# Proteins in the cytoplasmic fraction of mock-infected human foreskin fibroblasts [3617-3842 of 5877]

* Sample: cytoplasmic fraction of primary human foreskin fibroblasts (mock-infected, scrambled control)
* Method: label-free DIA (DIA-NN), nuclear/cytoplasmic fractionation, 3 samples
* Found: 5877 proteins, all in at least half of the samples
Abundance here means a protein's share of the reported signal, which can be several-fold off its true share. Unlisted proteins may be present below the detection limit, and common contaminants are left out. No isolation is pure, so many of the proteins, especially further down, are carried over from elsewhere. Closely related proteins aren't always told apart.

B4GALT7 [Q9UBV7]: 26 ppm, known location: Golgi; THBS2 [P35442]: 26 ppm; PRKCI [P41743]: 26 ppm, known location: cytoplasm and membrane; EVA1A [Q9H8M9]: 26 ppm, known location: endoplasmic reticulum and lysosome; PPP1R21 [Q6ZMI0]: 26 ppm, known location: early endosome; TMEM179B [Q7Z7N9]: 26 ppm, known location: membrane; CGGBP1 [Q9UFW8]: 26 ppm, known location: nucleus; CSNK1E [P49674]: 26 ppm, known location: cytoplasm and nucleus.
AGPAT3 [Q9NRZ7]: 26 ppm, known location: endoplasmic reticulum and nucleus; VMA22 [Q96NT0]: 26 ppm, known location: endosome and lysosome; NAT14 [Q8WUY8]: 26 ppm, known location: membrane; NEU1 [Q99519]: 26 ppm, known location: lysosome and cell membrane; GTPBP4 [Q9BZE4]: 26 ppm, known location: nucleus and nucleolus; LSM1 [O15116]: 26 ppm, known location: cytoplasm and p-body; FN3KRP [Q9HA64]: 26 ppm; MEX3D [Q86XN8]: 26 ppm, known location: cytoplasm and nucleus.
ADAM17 [P78536]: 26 ppm, known location: cell membrane; ARHGAP31 [Q2M1Z3]: 26 ppm, known location: cell projection and lamellipodium; PLXND1 [Q9Y4D7]: 26 ppm, known location: cell membrane and cell projection; AASS [Q9UDR5]: 26 ppm, known location: mitochondrion; PLXNA1 [Q9UIW2]: 26 ppm, known location: cell membrane; MAPKAPK2 [P49137]: 26 ppm, known location: cytoplasm and nucleus; OXA1L [Q15070]: 26 ppm, known location: mitochondrion; ITSN2 [Q9NZM3]: 26 ppm, known location: cytoplasm.
GTF2F1 [P35269]: 26 ppm, known location: nucleus; VTI1A [Q96AJ9]: 26 ppm, known location: cytoplasmic vesicle and Golgi; GPR176 [Q14439]: 26 ppm, known location: cell membrane; C8orf82 [Q6P1X6]: 26 ppm; YIPF4 [Q9BSR8]: 26 ppm, known location: Golgi; PANK4 [Q9NVE7]: 26 ppm, known location: cytoplasm; NPC2 [P61916]: 26 ppm, known location: secreted and endoplasmic reticulum; PHF5A [Q7RTV0]: 26 ppm, known location: nucleus.
VPS50 [Q96JG6]: 26 ppm, known location: recycling endosome and membrane; DAB2IP [Q5VWQ8]: 26 ppm, known location: cytoplasm and cell membrane; METTL9 [Q9H1A3]: 26 ppm, known location: endoplasmic reticulum and mitochondrion; SLC12A5/SLC12A4 [Q9H2X9]: 26 ppm, known location: cell membrane and cell projection; COG1 [Q8WTW3]: 26 ppm, known location: Golgi; PTGR2 [Q8N8N7]: 26 ppm, known location: cytoplasm; HIKESHI [Q53FT3]: 26 ppm, known location: cytoplasm and cytosol; TRAPPC11 [Q7Z392]: 26 ppm, known location: Golgi.
ZFYVE16 [Q7Z3T8]: 26 ppm, known location: cytoplasm and early endosome membrane; NOP2 [P46087]: 26 ppm, known location: nucleus and nucleolus; ANKRD28 [O15084]: 25 ppm, known location: nucleus and nucleoplasm; FUCA1 [P04066]: 25 ppm, known location: lysosome; UBAP2 [Q5T6F2]: 25 ppm, known location: nucleus and chromosome; TFCP2 [Q12800]: 25 ppm, known location: nucleus; GOSR1 [O95249]: 25 ppm, known location: Golgi; ARFGEF1 [Q9Y6D6]: 25 ppm, known location: cytoplasm and perinuclear region.
ACOX2 [Q99424]: 25 ppm, known location: peroxisome; GSK3A [P49840]: 25 ppm; MECR [Q9BV79]: 25 ppm, known location: mitochondrion and cytoplasm; ROCK1 [Q13464]: 25 ppm, known location: cytoplasm and cytoskeleton; SERPINB9 [P50453]: 25 ppm, known location: cytoplasm; INO80 [Q9ULG1]: 25 ppm, known location: cytoplasm and nucleus; TUBGCP4 [Q9UGJ1]: 25 ppm, known location: cytoplasm and cytoskeleton; DOCK11 [Q5JSL3]: 25 ppm.
IGF2BP1 [Q9NZI8]: 25 ppm, known location: nucleus and cytoplasm; SUPT6H [Q7KZ85]: 25 ppm, known location: nucleus; RBBP9 [O75884]: 25 ppm; POP1 [Q99575]: 25 ppm, known location: nucleus and nucleolus; FDX1 [P10109]: 25 ppm, known location: mitochondrion; MRPL27 [Q9P0M9]: 25 ppm, known location: mitochondrion; KRR1 [Q13601]: 25 ppm, known location: nucleus and nucleolus; METTL13 [Q8N6R0]: 25 ppm, known location: cytoplasm and nucleus.
KLC2 [Q9H0B6]: 25 ppm, known location: cytoplasm and cytoskeleton; CASK [O14936]: 25 ppm, known location: nucleus and cytoplasm; CNOT10 [Q9H9A5]: 25 ppm, known location: cytoplasm and nucleus; MCMBP [Q9BTE3]: 25 ppm, known location: nucleus; LUC7L3 [O95232]: 25 ppm, known location: nucleus; RTL8C [A6ZKI3]: 25 ppm; UBE4B [O95155]: 25 ppm, known location: cytoplasm and nucleus; PTP4A1 [Q93096]: 25 ppm, known location: cell membrane and early endosome.
NOTCH2 [Q04721]: 25 ppm, known location: cell membrane and nucleus; RTF2 [Q9BY42]: 25 ppm, known location: chromosome; TAOK2 [Q9UL54]: 25 ppm, known location: cytoplasmic vesicle membrane and cytoplasm; C1QTNF5 [Q9BXJ0]: 25 ppm, known location: secreted; CHMP7 [Q8WUX9]: 25 ppm, known location: cytoplasm and nucleus; UBL7 [Q96S82]: 25 ppm; USP19 [O94966]: 25 ppm, known location: endoplasmic reticulum; NMT2 [O60551]: 25 ppm, known location: cytoplasm and membrane.
PGGT1B [P53609]: 25 ppm; IPO13 [O94829]: 25 ppm, known location: cytoplasm and nucleus; SNX11 [Q9Y5W9]: 25 ppm, known location: cell membrane and endosome; INPP1 [P49441]: 25 ppm; CCM2 [Q9BSQ5]: 25 ppm, known location: cytoplasm; XPC [Q01831]: 25 ppm, known location: nucleus and chromosome; SDF2L1 [Q9HCN8]: 25 ppm, known location: endoplasmic reticulum; EXOC6/EXOC6B [Q8TAG9]: 25 ppm, known location: cytoplasm and perinuclear region.
MAPT [P10636]: 25 ppm, known location: cytoplasm and cytosol; PIP4P2 [Q8N4L2]: 25 ppm, known location: late endosome membrane and lysosome; LPXN [O60711]: 25 ppm, known location: cytoplasm and cell junction; STX17 [P56962]: 25 ppm, known location: endoplasmic reticulum and smooth endoplasmic reticulum membrane; NR2F2 [P24468]: 25 ppm, known location: nucleus; NUP205 [Q92621]: 25 ppm, known location: nucleus and nuclear pore complex; C1S [P09871]: 25 ppm, known location: secreted and cell surface; MAP2 [P11137]: 25 ppm, known location: cytoplasm and cytoskeleton.
SLC67A1 [Q96BI1]: 25 ppm, known location: apical cell membrane; CNOT6 [Q9ULM6]: 25 ppm, known location: cytoplasm and nucleus; USP48 [Q86UV5]: 25 ppm, known location: cytoplasm and nucleus; PUS7 [Q96PZ0]: 25 ppm, known location: nucleus; RPA3 [P35244]: 25 ppm, known location: nucleus; EXT1 [Q16394]: 25 ppm, known location: Golgi and endoplasmic reticulum; LPGAT1 [Q92604]: 25 ppm, known location: endoplasmic reticulum; HSPB7 [Q9UBY9]: 25 ppm, known location: cytoplasm and nucleus.
BCL9L [Q86UU0]: 25 ppm, known location: nucleus; TAOK3 [Q9H2K8]: 25 ppm, known location: cytoplasm and cell membrane; CREB1 [P16220]: 25 ppm, known location: nucleus; ANXA3 [P12429]: 25 ppm; PTPN12 [Q05209]: 25 ppm, known location: cytoplasm and cell junction; KIF1B [O60333]: 25 ppm, known location: cytoplasm and cytoskeleton; UBAC1 [Q9BSL1]: 25 ppm, known location: cytoplasm; NCK2 [O43639]: 25 ppm, known location: cytoplasm and endoplasmic reticulum.
PTPN9 [P43378]: 25 ppm, known location: cytoplasm; TRMT11 [Q7Z4G4]: 25 ppm, known location: cytoplasm; GCDH [Q92947]: 25 ppm, known location: mitochondrion; SOAT1 [P35610]: 25 ppm, known location: endoplasmic reticulum; CHD4 [Q14839]: 25 ppm, known location: nucleus and cytoplasm; CBL [P22681]: 25 ppm, known location: cytoplasm and cell membrane; PABPN1 [Q86U42]: 25 ppm, known location: nucleus and cytoplasm; XIAP [P98170]: 25 ppm, known location: cytoplasm and nucleus.
AUP1 [Q9Y679]: 25 ppm, known location: endoplasmic reticulum and lipid droplet; PEX14 [O75381]: 25 ppm, known location: peroxisome; TUBA8 [Q9NY65]: 25 ppm, known location: cytoplasm and cytoskeleton; C2CD5 [Q86YS7]: 25 ppm, known location: cytoplasmic vesicle membrane and cytoplasm; PTGFRN [Q9P2B2]: 25 ppm, known location: endoplasmic reticulum and Golgi; MAN1A1 [P33908]: 25 ppm, known location: Golgi; PDS5B [Q9NTI5]: 25 ppm, known location: nucleus; PGM2L1 [Q6PCE3]: 25 ppm, known location: cytoplasm and cytosol.
SEC11C [Q9BY50]: 25 ppm, known location: endoplasmic reticulum; CUL7 [Q14999]: 25 ppm, known location: cytoplasm and cytoskeleton; MYO9A/MYO9B [B2RTY4]: 25 ppm, known location: membrane and cytoplasm; PDZD11 [Q5EBL8]: 24 ppm, known location: secreted and cytoplasm; RBCK1 [Q9BYM8]: 24 ppm; PNO1 [Q9NRX1]: 24 ppm, known location: nucleus and nucleolus; CAPN7 [Q9Y6W3]: 24 ppm, known location: nucleus; MTIF2 [P46199]: 24 ppm, known location: mitochondrion.
RUNX1 [Q01196]: 24 ppm, known location: nucleus; PGK2 [P07205]: 24 ppm, detected in 2 of 3, known location: cytoplasm; CDC27 [P30260]: 24 ppm, known location: nucleus and cytoplasm; GMPR2 [Q9P2T1]: 24 ppm; CAB39L [Q9H9S4]: 24 ppm; TK1 [P04183]: 24 ppm, known location: cytoplasm; ALKBH5 [Q6P6C2]: 24 ppm, known location: nucleus; ATP13A3 [Q9H7F0]: 24 ppm, known location: recycling endosome membrane and early endosome membrane.
ZFAND1 [Q8TCF1]: 24 ppm, known location: cytoplasm and stress granule; MXRA8 [Q9BRK3]: 24 ppm, known location: cell membrane and cell junction; TK2 [O00142]: 24 ppm, known location: mitochondrion; PSMD10 [O75832]: 24 ppm, known location: cytoplasm and nucleus; SUN2 [Q9UH99]: 24 ppm, known location: nucleus and endosome membrane; SARM1 [Q6SZW1]: 24 ppm, known location: cytoplasm and cell projection; NUP133 [Q8WUM0]: 24 ppm, known location: nucleus and nuclear pore complex; PLXNA3/PLXNA1 [P51805]: 24 ppm, known location: cell membrane.
MOCS2 [O96007]: 24 ppm, known location: cytoplasm and cytosol; RAVER1 [Q8IY67]: 24 ppm, known location: nucleus and cytoplasm; AURKAIP1 [Q9NWT8]: 24 ppm, known location: mitochondrion and nucleus; ITGB3 [P05106]: 24 ppm, known location: cell membrane and cell projection; HNRNPLL [Q8WVV9]: 24 ppm; KIF7 [Q2M1P5]: 24 ppm, known location: cell projection and cilium; CDKAL1 [Q5VV42]: 24 ppm, known location: endoplasmic reticulum; RASSF2 [P50749]: 24 ppm, known location: nucleus and cytoplasm.
CDS2 [O95674]: 24 ppm, known location: endoplasmic reticulum; SLC25A46 [Q96AG3]: 24 ppm, known location: mitochondrion; CDKN1A [P38936]: 24 ppm, known location: cytoplasm and nucleus; ATAD1 [Q8NBU5]: 24 ppm, known location: mitochondrion and peroxisome; CC2D1A [Q6P1N0]: 24 ppm, known location: cytoplasm and nucleus; SELENOT [P62341]: 24 ppm, known location: endoplasmic reticulum; NUP54 [Q7Z3B4]: 24 ppm, known location: nucleus and nuclear pore complex; IFT25 [Q9Y547]: 24 ppm, known location: cell projection and cilium.
SMNDC1 [O75940]: 24 ppm, known location: nucleus and cajal body; SCFD2 [Q8WU76]: 24 ppm; ISOC2 [Q96AB3]: 24 ppm, known location: cytoplasm and nucleus; TMEM35B [Q8NCS4]: 24 ppm, known location: membrane; B3GAT3 [O94766]: 24 ppm, known location: Golgi; RNASEH2C [Q8TDP1]: 24 ppm, known location: nucleus; SNUPN [O95149]: 24 ppm, known location: nucleus and cytoplasm; MLF2 [Q15773]: 24 ppm, known location: cytoplasm and nucleus.
IFIT3 [O14879]: 24 ppm, known location: cytoplasm and mitochondrion; BANF1 [O75531]: 24 ppm, known location: nucleus and chromosome; SH3D19 [Q5HYK7]: 24 ppm, known location: cytoplasm and nucleus; TRRAP [Q9Y4A5]: 24 ppm, known location: nucleus; TMEM245 [Q9H330]: 24 ppm, known location: membrane; YY1 [P25490]: 24 ppm, known location: nucleus; LPCAT4 [Q643R3]: 24 ppm, known location: endoplasmic reticulum; RFC1 [P35251]: 24 ppm, known location: nucleus.
ANTXR2 [P58335]: 24 ppm, known location: cell membrane and endoplasmic reticulum; PML [P29590]: 24 ppm, known location: nucleus and nucleoplasm; PHLDB2 [Q86SQ0]: 24 ppm, known location: cytoplasm and cell cortex; WDR70 [Q9NW82]: 24 ppm; MRPS30 [Q9NP92]: 24 ppm, known location: mitochondrion; SMAD2 [Q15796]: 24 ppm, known location: cytoplasm and nucleus; EXOSC3 [Q9NQT5]: 24 ppm, known location: cytoplasm and nucleus; UFSP2 [Q9NUQ7]: 24 ppm, known location: endoplasmic reticulum and cytoplasm.
PRKAB1 [Q9Y478]: 24 ppm; SMAD5 [Q99717]: 24 ppm, known location: cytoplasm and nucleus; BRCC3 [P46736]: 24 ppm, known location: nucleus and cytoplasm; LIMD1 [Q9UGP4]: 24 ppm, known location: cytoplasm and nucleus; GALK2 [Q01415]: 24 ppm; CDC73 [Q6P1J9]: 24 ppm, known location: nucleus; MRPL55 [Q7Z7F7]: 24 ppm, known location: mitochondrion; RWDD4 [Q6NW29]: 24 ppm.
CSTF2 [P33240]: 24 ppm, known location: nucleus; RPTOR [Q8N122]: 24 ppm, known location: lysosome and cytoplasm; TXNDC9 [O14530]: 24 ppm, known location: cytoplasm and nucleus; GPR89A/GPR89B [B7ZAQ6]: 24 ppm, known location: Golgi; THUMPD3 [Q9BV44]: 24 ppm, known location: cytoplasm; WDR6 [Q9NNW5]: 24 ppm, known location: cytoplasm; HARS2 [P49590]: 24 ppm, known location: mitochondrion; BSDC1 [Q9NW68]: 24 ppm.
PDS5A [Q29RF7]: 24 ppm, known location: nucleus; BCR [P11274]: 24 ppm, known location: postsynaptic density and cell projection; RINT1 [Q6NUQ1]: 24 ppm, known location: cytoplasm and endoplasmic reticulum; PID1 [Q7Z2X4]: 24 ppm, known location: cytoplasm; NCAPG [Q9BPX3]: 24 ppm, known location: nucleus and cytoplasm; SCARF2 [Q96GP6]: 24 ppm, known location: membrane; SELENOH [Q8IZQ5]: 24 ppm; DPY19L1 [Q2PZI1]: 23 ppm, known location: endoplasmic reticulum.
PPP1R14C [Q8TAE6]: 23 ppm, known location: cytoplasm and membrane; TBL1XR1 [Q9BZK7]: 23 ppm, known location: nucleus; MAB21L1/MAB21L2 [Q13394]: 23 ppm, known location: nucleus; MTMR9 [Q96QG7]: 23 ppm, known location: cytoplasm and cell projection; MAPK9 [P45984]: 23 ppm, known location: cytoplasm and nucleus; TRAPPC2/TRAPPC2B [P0DI81]: 23 ppm, known location: cytoplasm and perinuclear region; PRKCD [Q05655]: 23 ppm, known location: cytoplasm and perinuclear region; TERF2IP [Q9NYB0]: 23 ppm, known location: nucleus and cytoplasm.
USP39 [Q53GS9]: 23 ppm, known location: nucleus; PLEKHA2 [Q9HB19]: 23 ppm, known location: cytoplasm and cell membrane.